## LOC107921228 (Beta-glucosidase BoGH3B) in Gossypium hirsutum

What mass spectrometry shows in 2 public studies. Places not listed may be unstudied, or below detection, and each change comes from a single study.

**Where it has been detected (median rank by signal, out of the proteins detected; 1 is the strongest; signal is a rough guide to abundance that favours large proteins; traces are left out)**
• mature pollen  no. 150 of 4400 (1 study)
• pollen, binucleate microspore stage  no. 690 of 4500 (1 study)
• pollen  no. 430 of 810 (1 study)
• pollen, uninucleate microspore stage  no. 2300 of 4400 (1 study)
• pollen, tetrad stage  no. 2800 of 4400 (1 study)